# ynhG – Probable L,D-transpeptidase YnhG in Escherichia coli [P76193]

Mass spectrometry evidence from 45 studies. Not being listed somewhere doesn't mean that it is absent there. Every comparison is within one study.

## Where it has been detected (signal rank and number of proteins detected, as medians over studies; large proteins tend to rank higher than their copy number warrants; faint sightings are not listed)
- cultured cells (Escherichia coli with Eggerthella lenta) — rank 320 of 1300 (1 study)
- biofilm — rank 530 of 2100 (2 studies, 520 to 540)
- cultured cells (Escherichia coli with Escherichia phage hildybeyeler) — rank 650 of 2400 (1 study)
- cultured cells — rank 590 of 1800 (38 studies, middle half 370 to 920)
- adhered cells — rank 500 of 1000 (1 study)

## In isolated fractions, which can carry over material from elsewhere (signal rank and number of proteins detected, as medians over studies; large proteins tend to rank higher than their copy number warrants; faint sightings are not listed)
- cultured cells, protein aggregates — rank 460 of 2400 (1 study)
- cultured cells, insoluble fraction — rank 520 of 2200 (1 study)
- cultured cells, soluble fraction — rank 540 of 2100 (1 study)

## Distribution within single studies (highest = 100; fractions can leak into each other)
- fractions of cultured cells: membrane vesicles 100, membrane vesicles, gradient fraction 8 99, membrane vesicles, gradient fraction 10 88, membrane vesicles, gradient fraction 7 82, down to membrane vesicles, gradient fraction 3 13

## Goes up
- pta mutant vs wild type [Escherichia coli cells]: 5.1-fold (n=3)
- ssrA deletion vs wild type, both with pMW118 vector [Escherichia coli BW25113 cultures carrying the pMW118 vector]: 1.8-fold (n=3)
- fur deletion vs wild type, anaerobic growth [uropathogenic Escherichia coli CFT073 cells grown in MOPS glucose minimal medium]: 2-fold (n=3)
- fur ryhB double deletion vs wild type, anaerobic growth [uropathogenic Escherichia coli CFT073 cells grown in MOPS glucose minimal medium]: 1.9-fold (n=3)
- carbon starvation (4 h in M9 salts without carbon) vs exponential growth in LB [Escherichia coli K-12 cultures grown in LB]: 5.5-fold (n=2)
- early stationary phase vs exponential phase [Escherichia coli K-12 DH5α cells grown in M9LB medium]: 2-fold (n=3)
- early stationary phase vs exponential phase [OOPS interphase (protein-RNA adducts) from UV-cross-linked Escherichia coli K-12 DH5α cells grown in M9LB medium]: 2.3-fold (n=3)
- lon E240K suppressor vs rnpA49 parent, both at 30 C [Escherichia coli K-12 MG1655 cultures]: 1.4-fold (n=2)
- lon E240K suppressor vs rnpA49 parent, both at 40 C [Escherichia coli K-12 MG1655 cultures]: 1.3-fold (n=2)
- K4M* strain vs K4e parental strain [engineered formatotrophic Escherichia coli K4 strains]: 1.5-fold (n=3)
- argR deletion vs wild type, both in glucose plus L-arginine [Escherichia coli BW25113 cells grown in M9 minimal medium]: 1.8-fold (n=3)
- argR deletion vs wild type, both in glucose plus casamino acids [Escherichia coli BW25113 cells grown in M9 minimal medium]: 1.8-fold (n=3)
- tolC ybjP double deletion vs wild type, exponential phase [Escherichia coli BW25113 cells grown in Mueller Hinton broth, exponential phase]: 1.8-fold (n=3)
- tolC ybjP double deletion vs wild type, stationary phase [Escherichia coli BW25113 cells grown in Mueller Hinton broth, stationary phase]: 1.6-fold (n=3)
- Resc4 expression vs natural metC expression [soluble fraction of E. coli delta metC cells grown in minimal medium to stationary phase]: 1.6-fold (n=3)

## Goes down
- TMN vs water control [biofilms of Escherichia coli strain Ec223]: 1.8-fold (n=4)
- dnaKJ deletion vs wild type [Escherichia coli MG1655 cells grown in LB]: 2-fold (n=2)
- dnaKJ and lon deletion vs wild type [Escherichia coli MG1655 cells grown in LB]: 2.9-fold (n=2)
- aerobic vs anaerobic growth, wild type [Escherichia coli K-12 MG1655 cells grown in MOPS glucose minimal medium]: 2-fold (n=3)
- 90 min outgrowth vs stationary phase (0 min) [Escherichia coli K-12 cells growing in LB]: 1.7-fold (n=2)
- exponential phase vs lag phase [Escherichia coli K-12 DH5α cells grown in M9LB medium]: 1.3-fold (n=3)
- hfq deletion vs wild type [Escherichia coli K-12 MG1655 cells grown in Gutnick minimal medium and nitrogen-starved for 24 h]: 3.7-fold (n=3)
- tusA deletion vs wild type [Escherichia coli BW25113 cells grown anaerobically in LB with nitrate]: 2.5-fold (n=3)
- evolved K4Me1 vs K4e parental strain, during mevalonate production [engineered formatotrophic Escherichia coli K4 strains carrying the mevalonate pathway plasmid]: 1.7-fold (n=4)
- evolved K4Me2 vs K4e parental strain, during mevalonate production [engineered formatotrophic Escherichia coli K4 strains carrying the mevalonate pathway plasmid]: 3.5-fold (n=4)
- glucose plus casamino acids vs glucose only, wild type [Escherichia coli BW25113 cells grown in M9 minimal medium]: 2.9-fold (n=3)
- glucose plus casamino acids vs glucose only, argR deletion [Escherichia coli BW25113 cells grown in M9 minimal medium]: 2.2-fold (n=3)
- glucose plus casamino acids vs glucose only, strain LY177 [Escherichia coli cells grown in M9 minimal medium]: 3.2-fold (n=3)